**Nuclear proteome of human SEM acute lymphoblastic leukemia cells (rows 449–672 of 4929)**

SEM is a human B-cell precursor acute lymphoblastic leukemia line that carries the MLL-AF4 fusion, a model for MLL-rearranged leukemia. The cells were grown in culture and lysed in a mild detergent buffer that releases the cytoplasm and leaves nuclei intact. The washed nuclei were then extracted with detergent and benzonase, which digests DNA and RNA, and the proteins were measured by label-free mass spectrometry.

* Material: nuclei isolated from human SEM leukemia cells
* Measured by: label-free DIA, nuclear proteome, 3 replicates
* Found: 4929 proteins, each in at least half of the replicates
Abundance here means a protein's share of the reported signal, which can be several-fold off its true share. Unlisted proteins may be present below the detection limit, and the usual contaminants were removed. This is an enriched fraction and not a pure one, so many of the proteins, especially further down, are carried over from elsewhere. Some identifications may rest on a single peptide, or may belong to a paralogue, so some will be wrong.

449. Leucine--tRNA ligase, cytoplasmic (LARS1)	330 ppm, known location: cytoplasm
450. U4/U6 small nuclear ribonucleoprotein Prp3 (PRPF3)	330 ppm, known location: nucleus
451. S-phase kinase-associated protein 1 (SKP1)	330 ppm
452. C-terminal-binding protein 1 (CTBP1)	330 ppm, known location: cytoplasm and nucleus
453. Lysine-specific histone demethylase 1A (KDM1A)	330 ppm, known location: nucleus and chromosome
454. Exportin-1 (XPO1)	330 ppm, known location: cytoplasm and nucleus
455. NADH dehydrogenase [ubiquinone] 1 beta subcomplex subunit 5, mitochondrial (NDUFB5)	330 ppm, known location: mitochondrion
456. Malectin (MLEC)	330 ppm, known location: endoplasmic reticulum
457. Copper homeostasis protein cutC homolog (CUTC)	330 ppm, known location: cytoplasm and nucleus
458. Signal recognition particle subunit SRP68 (SRP68)	330 ppm, known location: cytoplasm and nucleus
459. Putative RNA-binding protein Luc7-like 2 (LUC7L2)	330 ppm, known location: nucleus and nucleoplasm
460. ETS-related transcription factor Elf-1 (ELF1)	330 ppm, known location: nucleus
461. Cyclic AMP-responsive element-binding protein 1 (CREB1)	320 ppm, known location: nucleus
462. Exosome complex exonuclease RRP44 (DIS3)	320 ppm, known location: cytoplasm and nucleus
463. SR-related and CTD-associated factor 4 (SCAF4)	320 ppm, known location: nucleus
464. Vasodilator-stimulated phosphoprotein (VASP)	320 ppm, known location: cytoplasm and cytoskeleton
465. Ubiquitin-conjugating enzyme E2 A (UBE2A)	320 ppm, known location: late endosome and lysosome
466. Heat shock 70 kDa protein 6 (HSPA6)	320 ppm
467. Copine-3 (CPNE3)	320 ppm, known location: nucleus and cytoplasm
468. Polypeptide N-acetylgalactosaminyltransferase 2 (GALNT2)	320 ppm, known location: Golgi and secreted
469. Cohesin subunit SA-2 (STAG2)	320 ppm, known location: nucleus and chromosome
470. Coatomer subunit alpha (COPA)	320 ppm, known location: cytoplasm and Golgi
471. Eukaryotic peptide chain release factor subunit 1 (ETF1)	320 ppm, known location: cytoplasm
472. PAN2-PAN3 deadenylation complex subunit PAN3 (PAN3)	320 ppm, known location: cytoplasm and p-body
473. NADH dehydrogenase [ubiquinone] 1 alpha subcomplex subunit 11 (NDUFA11)	320 ppm, known location: mitochondrion
474. Voltage-gated monoatomic cation channel TMEM109 (TMEM109)	320 ppm, known location: nucleus and endoplasmic reticulum
475. Pre-mRNA-splicing factor ATP-dependent RNA helicase DHX16 (DHX16)	320 ppm, known location: nucleus and nucleoplasm
476. Cofilin-1 (CFL1)	320 ppm, known location: nucleus and cytoplasm
477. Phenylalanine--tRNA ligase beta subunit (FARSB)	320 ppm, known location: cytoplasm
478. Zinc finger CCCH domain-containing protein 15 (ZC3H15)	320 ppm, known location: cytoplasm and nucleus
479. RNA-binding protein 15 (RBM15)	310 ppm, known location: nucleus and nucleoplasm
480. Phostensin (PPP1R18)	310 ppm, known location: cytoplasm and cytoskeleton
481. Endoplasmic reticulum chaperone BiP (HSPA5)	310 ppm, known location: endoplasmic reticulum and melanosome
482. Septin-1 (SEPTIN1)	310 ppm, known location: cytoplasm and cytoskeleton
483. E3 ubiquitin-protein ligase HERC2 (HERC2)	310 ppm, known location: cytoplasm and cytoskeleton
484. NADH dehydrogenase [ubiquinone] 1 alpha subcomplex subunit 2 (NDUFA2)	310 ppm, known location: mitochondrion
485. Serine/threonine-protein kinase 10 (STK10)	310 ppm, known location: cell membrane
486. Cell division cycle 5-like protein (CDC5L)	310 ppm, known location: nucleus and cytoplasm
487. Transformer-2 protein homolog alpha (TRA2A)	310 ppm, known location: nucleus
488. Moesin (MSN)	310 ppm, known location: cell membrane and cytoplasm
489. RNA-binding protein 8A (RBM8A)	310 ppm, known location: nucleus and cytoplasm
490. Chloride intracellular channel protein 4 (CLIC4)	310 ppm, known location: cytoplasm and cytoskeleton
491. Dolichyl-diphosphooligosaccharide--protein glycosyltransferase subunit DAD1 (DAD1)	310 ppm, known location: endoplasmic reticulum
492. PRA1 family protein 3 (ARL6IP5)	310 ppm, known location: endoplasmic reticulum and cell membrane
493. Bcl-2-associated transcription factor 1 (BCLAF1)	310 ppm, known location: cytoplasm and nucleus
494. Cold shock domain-containing protein E1 (CSDE1)	310 ppm, known location: cytoplasm and stress granule
495. Nuclear cap-binding protein subunit 2 (NCBP2)	310 ppm, known location: nucleus and cytoplasm
496. Extended synaptotagmin-1 (ESYT1)	310 ppm, known location: endoplasmic reticulum and cell membrane
497. Zinc fingers and homeoboxes protein 2 (ZHX2)	310 ppm, known location: nucleus
498. Ran GTPase-activating protein 1 (RANGAP1)	310 ppm, known location: cytoplasm and nucleus
499. NHP2-like protein 1 (SNU13)	310 ppm, known location: nucleus and nucleolus
500. Replication protein A 32 kDa subunit (RPA2)	300 ppm, known location: nucleus and pml body
501. 28 kDa heat- and acid-stable phosphoprotein (PDAP1)	300 ppm
502. Protein arginine N-methyltransferase 1 (PRMT1)	300 ppm, known location: nucleus and nucleoplasm
503. Eukaryotic translation initiation factor 3 subunit J (EIF3J)	300 ppm, known location: cytoplasm
504. Signal peptidase complex subunit 2 (SPCS2)	300 ppm, known location: endoplasmic reticulum
505. mRNA turnover protein 4 homolog (MRTO4)	300 ppm, known location: nucleus and nucleolus
506. Actin, alpha skeletal muscle (ACTA1)	300 ppm, known location: cytoplasm and cytoskeleton
507. SWI/SNF-related matrix-associated actin-dependent regulator of chromatin subfamily A member 2 (SMARCA2)	300 ppm, known location: nucleus
508. G-patch domain and KOW motifs-containing protein (GPKOW)	300 ppm, known location: nucleus
509. Vacuolar protein sorting-associated protein 29 (VPS29)	300 ppm, known location: cytoplasm and membrane
510. Coatomer subunit beta' (COPB2)	290 ppm, known location: cytoplasm and cytosol
511. 14-3-3 protein gamma (YWHAG)	290 ppm, known location: cytoplasm and cytosol
512. Ribosomal RNA small subunit methyltransferase NEP1 (EMG1)	290 ppm, known location: nucleus and nucleolus
513. Engulfment and cell motility protein 1 (ELMO1)	290 ppm, known location: cytoplasm and cell membrane
514. Reticulon-4 (RTN4)	290 ppm, known location: endoplasmic reticulum and cell membrane
515. Telomeric repeat-binding factor 2-interacting protein 1 (TERF2IP)	290 ppm, known location: nucleus and cytoplasm
516. Pre-mRNA-processing factor 40 homolog A (PRPF40A)	290 ppm, known location: nucleus
517. Heterogeneous nuclear ribonucleoprotein U-like protein 1 (HNRNPUL1)	290 ppm, known location: nucleus
518. Eukaryotic translation initiation factor 5B (EIF5B)	290 ppm, known location: cytoplasm
519. Hepatoma-derived growth factor-related protein 2 (HDGFL2)	290 ppm, known location: nucleus and cytoplasm
520. Nck-associated protein 1-like (NCKAP1L)	290 ppm, known location: cell membrane and cytoplasm
521. Eukaryotic translation initiation factor 3 subunit K (EIF3K)	290 ppm, known location: nucleus and cytoplasm
522. SAFB-like transcription modulator (SLTM)	290 ppm, known location: nucleus
523. 1-acyl-sn-glycerol-3-phosphate acyltransferase epsilon (AGPAT5)	290 ppm, known location: endoplasmic reticulum and nucleus
524. EH domain-containing protein 3 (EHD3)	290 ppm, known location: recycling endosome membrane and cell membrane
525. YLP motif-containing protein 1 (YLPM1)	290 ppm, known location: nucleus
526. Eukaryotic translation initiation factor 3 subunit H (EIF3H)	290 ppm, known location: cytoplasm
527. Nuclear inhibitor of protein phosphatase 1 (PPP1R8)	290 ppm, known location: nucleus and cytoplasm
528. Large ribosomal subunit protein P1 (RPLP1)	290 ppm
529. NADH dehydrogenase [ubiquinone] 1 alpha subcomplex subunit 5 (NDUFA5)	290 ppm, known location: mitochondrion
530. Replication factor C subunit 4 (RFC4)	290 ppm, known location: nucleus
531. ATP synthase F(1) complex subunit delta, mitochondrial (ATP5F1D)	290 ppm, known location: mitochondrion
532. Eukaryotic translation initiation factor 3 subunit L (EIF3L)	290 ppm, known location: cytoplasm
533. E3 ubiquitin-protein ligase BRE1B (RNF40)	290 ppm, known location: nucleus
534. DNA repair protein XRCC1 (XRCC1)	290 ppm, known location: nucleus and chromosome
535. NADH dehydrogenase [ubiquinone] 1 beta subcomplex subunit 9 (NDUFB9)	290 ppm, known location: mitochondrion
536. Small ubiquitin-related modifier 1 (SUMO1)	290 ppm, known location: nucleus and cytoplasm
537. Kinesin-like protein KIF22 (KIF22)	290 ppm, known location: nucleus and cytoplasm
538. NADH dehydrogenase [ubiquinone] 1 beta subcomplex subunit 11, mitochondrial (NDUFB11)	280 ppm, known location: mitochondrion
539. ER membrane protein complex subunit 1 (EMC1)	280 ppm, known location: endoplasmic reticulum
540. PHD finger-like domain-containing protein 5A (PHF5A)	280 ppm, known location: nucleus
541. U4/U6 small nuclear ribonucleoprotein Prp4 (PRPF4)	280 ppm, known location: nucleus
542. Mesencephalic astrocyte-derived neurotrophic factor (MANF)	280 ppm, known location: secreted and endoplasmic reticulum
543. Acidic leucine-rich nuclear phosphoprotein 32 family member B (ANP32B)	280 ppm, known location: nucleus and cytoplasm
544. SWI/SNF-related matrix-associated actin-dependent regulator of chromatin subfamily D member 1 (SMARCD1)	280 ppm, known location: nucleus
545. DNA-binding protein Ikaros (IKZF1)	280 ppm, known location: nucleus and cytoplasm
546. LIM domain-containing protein 2 (LIMD2)	280 ppm, known location: cytoplasm and nucleus
547. Replication factor C subunit 3 (RFC3)	280 ppm, known location: nucleus
548. Translationally-controlled tumor protein (TPT1)	280 ppm, known location: cytoplasm
549. Peptidyl-prolyl cis-trans isomerase A (PPIA)	280 ppm, known location: cytoplasm and secreted
550. Luc7-like protein 3 (LUC7L3)	280 ppm, known location: nucleus
551. Integrin-linked kinase-associated serine/threonine phosphatase 2C (ILKAP)	280 ppm, known location: cytoplasm
552. Polyadenylate-binding protein 1 (PABPC1)	280 ppm, known location: cytoplasm and stress granule
553. Eukaryotic translation initiation factor 2 subunit 3 (EIF2S3)	280 ppm, known location: cytoplasm and cytosol
554. SNW domain-containing protein 1 (SNW1)	280 ppm, known location: nucleus
555. Transcription factor AP-4 (TFAP4)	280 ppm, known location: nucleus
556. Parafibromin (CDC73)	280 ppm, known location: nucleus
557. Endoplasmic reticulum resident protein 44 (ERP44)	270 ppm, known location: endoplasmic reticulum
558. NAD(P) transhydrogenase, mitochondrial (NNT)	270 ppm, known location: mitochondrion
559. Nucleolar RNA helicase 2 (DDX21)	270 ppm, known location: nucleus and nucleolus
560. Eukaryotic translation initiation factor 3 subunit I (EIF3I)	270 ppm, known location: cytoplasm
561. Coatomer subunit beta (COPB1)	270 ppm, known location: cytoplasm and Golgi
562. Apoptotic chromatin condensation inducer in the nucleus (ACIN1)	270 ppm, known location: nucleus and nucleoplasm
563. Biorientation of chromosomes in cell division protein 1-like 1 (BOD1L1)	270 ppm, known location: chromosome
564. Splicing regulatory glutamine/lysine-rich protein 1 (SREK1)	270 ppm, known location: nucleus
565. Condensin complex subunit 1 (NCAPD2)	270 ppm, known location: nucleus and cytoplasm
566. DnaJ homolog subfamily A member 1 (DNAJA1)	270 ppm, known location: membrane and cytoplasm
567. Cytochrome b-c1 complex subunit 6, mitochondrial (UQCRH)	270 ppm, known location: mitochondrion
568. Eukaryotic translation initiation factor 2 subunit 2 (EIF2S2)	270 ppm, known location: cytoplasm and cytosol
569. Aspartate--tRNA ligase, cytoplasmic (DARS1)	270 ppm, known location: cytoplasm and cytosol
570. Importin subunit alpha-1 (KPNA2)	270 ppm, known location: cytoplasm and nucleus
571. Casein kinase II subunit alpha (CSNK2A1)	270 ppm, known location: nucleus
572. Vigilin (HDLBP)	270 ppm, known location: cytoplasm and nucleus
573. GNAS	270 ppm
574. Vacuolar protein sorting-associated protein 26A (VPS26A)	270 ppm, known location: cytoplasm and endosome membrane
575. Runt-related transcription factor 2 (RUNX2)	270 ppm, known location: nucleus and cytoplasm
576. Replication protein A 14 kDa subunit (RPA3)	260 ppm, known location: nucleus
577. Signal recognition particle receptor subunit beta (SRPRB)	260 ppm, known location: endoplasmic reticulum
578. Clathrin light chain A (CLTA)	260 ppm, known location: cytoplasmic vesicle membrane and membrane
579. 10 kDa heat shock protein, mitochondrial (HSPE1)	260 ppm, known location: mitochondrion
580. Kinectin (KTN1)	260 ppm, known location: endoplasmic reticulum
581. DnaJ homolog subfamily C member 11 (DNAJC11)	260 ppm, known location: mitochondrion
582. Microfibrillar-associated protein 1 (MFAP1)	260 ppm, known location: nucleus
583. rRNA 2'-O-methyltransferase fibrillarin (FBL)	260 ppm, known location: nucleus and nucleolus
584. Chromodomain-helicase-DNA-binding protein 1-like (CHD1L)	260 ppm, known location: nucleus and chromosome
585. NADH dehydrogenase [ubiquinone] 1 alpha subcomplex subunit 10, mitochondrial (NDUFA10)	260 ppm, known location: mitochondrion
586. Beta-catenin-like protein 1 (CTNNBL1)	260 ppm, known location: nucleus and cytoplasm
587. Recombining binding protein suppressor of hairless (RBPJ)	260 ppm, known location: nucleus and cytoplasm
588. Replication factor C subunit 2 (RFC2)	260 ppm, known location: nucleus
589. High mobility group nucleosome-binding domain-containing protein 5 (HMGN5)	260 ppm, known location: nucleus
590. ATP synthase peripheral stalk subunit d, mitochondrial (ATP5PD)	260 ppm, known location: mitochondrion
591. ATP synthase F(1) complex subunit gamma, mitochondrial (ATP5F1C)	260 ppm, known location: mitochondrion
592. 14-3-3 protein eta (YWHAH)	260 ppm
593. Metastasis-associated protein MTA1 (MTA1)	260 ppm, known location: nucleus and cytoplasm
594. RNA-binding protein 27 (RBM27)	260 ppm, known location: cytoplasm and nucleus
595. NADH dehydrogenase [ubiquinone] 1 alpha subcomplex subunit 7 (NDUFA7)	260 ppm, known location: mitochondrion
596. Beta-arrestin-2 (ARRB2)	260 ppm, known location: cytoplasm and nucleus
597. Histone PARylation factor 1 (HPF1)	260 ppm, known location: chromosome and nucleus
598. Large ribosomal subunit protein uL10 (RPLP0)	260 ppm, known location: nucleus and cytoplasm
599. Signal peptidase complex subunit 3 (SPCS3)	260 ppm, known location: endoplasmic reticulum
600. HIRA-interacting protein 3 (HIRIP3)	250 ppm, known location: nucleus
601. Cytoskeleton-associated protein 5 (CKAP5)	250 ppm, known location: cytoplasm and cytoskeleton
602. Golgi apparatus protein 1 (GLG1)	250 ppm, known location: Golgi and cytoplasm
603. Mitochondrial carrier homolog 1 (MTCH1)	250 ppm, known location: mitochondrion
604. RNA demethylase ALKBH5 (ALKBH5)	250 ppm, known location: nucleus
605. Dynein light chain 2, cytoplasmic (DYNLL2)	250 ppm, known location: cytoplasm and cytoskeleton
606. Polyglutamine-binding protein 1 (PQBP1)	250 ppm, known location: nucleus and cytoplasmic granule
607. Replication factor C subunit 1 (RFC1)	250 ppm, known location: nucleus
608. Mitochondrial carrier homolog 2 (MTCH2)	250 ppm, known location: mitochondrion
609. Pre-mRNA-splicing factor RBM22 (RBM22)	250 ppm, known location: nucleus and cytoplasm
610. BOS complex subunit NCLN (NCLN)	250 ppm, known location: endoplasmic reticulum
611. Eukaryotic translation initiation factor 2A (EIF2A)	250 ppm
612. Uncharacterized protein C8orf34 (C8orf34)	250 ppm
613. HLA class II histocompatibility antigen gamma chain (CD74)	250 ppm, known location: cell membrane and endoplasmic reticulum
614. Phenylalanine--tRNA ligase alpha subunit (FARSA)	250 ppm, known location: cytoplasm
615. Signal recognition particle 9 kDa protein (SRP9)	250 ppm, known location: cytoplasm
616. Membrane-bound acylglycerophosphatidylinositol O-acyltransferase MBOAT7 (MBOAT7)	250 ppm, known location: endoplasmic reticulum
617. Myocyte-specific enhancer factor 2C (MEF2C)	240 ppm, known location: nucleus and cytoplasm
618. Oligosaccharyltransferase complex subunit OSTC (OSTC)	240 ppm, known location: endoplasmic reticulum and membrane
619. Negative elongation factor A (NELFA)	240 ppm, known location: nucleus
620. Ras-related protein Rab-5C (RAB5C)	240 ppm, known location: cell membrane and early endosome membrane
621. Pre-rRNA-processing protein TSR1 homolog (TSR1)	240 ppm, known location: nucleus and nucleolus
622. Symplekin (SYMPK)	240 ppm, known location: cytoplasm and cytoskeleton
623. Casein kinase II subunit beta (CSNK2B)	240 ppm, known location: nucleus
624. Signal recognition particle subunit SRP72 (SRP72)	240 ppm, known location: cytoplasm and endoplasmic reticulum
625. Transmembrane emp24 domain-containing protein 9 (TMED9)	240 ppm, known location: endoplasmic reticulum and Golgi
626. Mitochondrial inner membrane m-AAA protease component AFG3L2 (AFG3L2)	240 ppm, known location: mitochondrion
627. Non-structural maintenance of chromosomes element 4 homolog A (NSMCE4A)	240 ppm, known location: nucleus and chromosome
628. Negative elongation factor E (NELFE)	240 ppm, known location: nucleus and chromosome
629. Bromodomain-containing protein 3 (BRD3)	240 ppm, known location: nucleus and chromosome
630. POU domain, class 2, transcription factor 1 (POU2F1)	240 ppm, known location: nucleus
631. Transcription factor COE1 (EBF1)	240 ppm, known location: nucleus
632. Uracil-DNA glycosylase (UNG)	240 ppm, known location: mitochondrion and nucleus
633. Bystin (BYSL)	230 ppm, known location: cytoplasm and nucleus
634. Replication factor C subunit 5 (RFC5)	230 ppm, known location: nucleus
635. Kinesin-like protein KIFC1 (KIFC1)	230 ppm, known location: nucleus and cytoplasm
636. Arginine/serine-rich coiled-coil protein 2 (RSRC2)	230 ppm
637. Dolichyl-diphosphooligosaccharide--protein glycosyltransferase subunit MAGT1 (MAGT1)	230 ppm, known location: cell membrane and endoplasmic reticulum
638. Emerin (EMD)	230 ppm, known location: nucleus
639. Thioredoxin-like protein 4A (TXNL4A)	230 ppm, known location: nucleus
640. Nuclear respiratory factor 1 (NRF1)	230 ppm, known location: nucleus
641. Tripartite motif-containing protein 72 (TRIM72)	230 ppm, known location: cell membrane and sarcolemma
642. ATP synthase peripheral stalk subunit b, mitochondrial (ATP5PB)	230 ppm, known location: mitochondrion
643. Septin-6 (SEPTIN6)	230 ppm, known location: cytoplasm and cytoskeleton
644. Protein SET (SET)	230 ppm, known location: cytoplasm and cytosol
645. DNA repair protein RAD50 (RAD50)	230 ppm, known location: nucleus and chromosome
646. Dynamin-1 (DNM1)	230 ppm, known location: cell membrane and membrane
647. DnaJ homolog subfamily A member 3, mitochondrial (DNAJA3)	230 ppm, known location: mitochondrion and cytoplasm
648. CALCA	230 ppm
649. Actin-related protein 2/3 complex subunit 3 (ARPC3)	230 ppm, known location: cytoplasm and cytoskeleton
650. Sarcoplasmic/endoplasmic reticulum calcium ATPase 2 (ATP2A2)	230 ppm, known location: endoplasmic reticulum and sarcoplasmic reticulum membrane
651. Tyrosine--tRNA ligase, cytoplasmic (YARS1)	230 ppm, known location: cytoplasm and nucleus
652. Glycylpeptide N-tetradecanoyltransferase 1 (NMT1)	230 ppm, known location: cytoplasm and cytosol
653. Small ribosomal subunit protein eS28 (RPS28)	220 ppm, known location: cytoplasm and cytosol
654. UDP-N-acetylglucosamine--peptide N-acetylglucosaminyltransferase 110 kDa subunit (OGT)	220 ppm, known location: nucleus and cytoplasm
655. Cytoplasmic dynein 1 light intermediate chain 1 (DYNC1LI1)	220 ppm, known location: cytoplasm and chromosome
656. MICOS complex subunit MIC27 (APOOL)	220 ppm, known location: mitochondrion
657. Serine-threonine kinase receptor-associated protein (STRAP)	220 ppm, known location: cytoplasm and nucleus
658. 3-ketoacyl-CoA thiolase, mitochondrial (ACAA2)	220 ppm, known location: mitochondrion
659. Eukaryotic translation initiation factor 3 subunit B (EIF3B)	220 ppm, known location: cytoplasm and stress granule
660. Protein polybromo-1 (PBRM1)	220 ppm, known location: nucleus
661. Tropomyosin alpha-3 chain (TPM3)	220 ppm, known location: cytoplasm and cytoskeleton
662. Outer mitochondrial transmembrane helix translocase (ATAD1)	220 ppm, known location: mitochondrion and peroxisome
663. Serine/threonine-protein phosphatase 2A 65 kDa regulatory subunit A alpha isoform (PPP2R1A)	220 ppm, known location: cytoplasm and nucleus
664. NADH dehydrogenase [ubiquinone] flavoprotein 1, mitochondrial (NDUFV1)	220 ppm, known location: mitochondrion
665. Small ribosomal subunit protein RACK1 (RACK1)	220 ppm, known location: cell membrane and cytoplasm
666. Metaxin-1 (MTX1)	220 ppm, known location: membrane and mitochondrion
667. Structural maintenance of chromosomes flexible hinge domain-containing protein 1 (SMCHD1)	220 ppm, known location: chromosome
668. Cleavage and polyadenylation specificity factor subunit 2 (CPSF2)	220 ppm, known location: nucleus
669. Torsin-1A-interacting protein 1 (TOR1AIP1)	220 ppm, known location: nucleus
670. NADH dehydrogenase [ubiquinone] 1 beta subcomplex subunit 8, mitochondrial (NDUFB8)	220 ppm, known location: mitochondrion
671. U6 snRNA-associated Sm-like protein LSm3 (LSM3)	220 ppm, known location: nucleus
672. Inositol 1,4,5-triphosphate receptor associated 2 (IRAG2)	220 ppm, known location: cytoplasm and endoplasmic reticulum